**ADAM metallopeptidase domain 9 (ADAM9), Bos taurus [A0A3Q1M4H2]**

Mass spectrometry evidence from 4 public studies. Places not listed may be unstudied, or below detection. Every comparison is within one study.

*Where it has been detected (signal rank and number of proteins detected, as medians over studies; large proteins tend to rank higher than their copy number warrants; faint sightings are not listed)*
- granulosa cells: rank 1400 of 4100 (1 study)
- endometrial epithelial cells: rank 960 of 1700 (1 study)
- myoblasts: rank 1900 of 4800 (1 study)

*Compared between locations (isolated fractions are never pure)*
- outer cortex region 1 vs outer cortex region 2 [insoluble fraction of lens cortex fiber cells from bovine lenses]: 3× lower (n=4)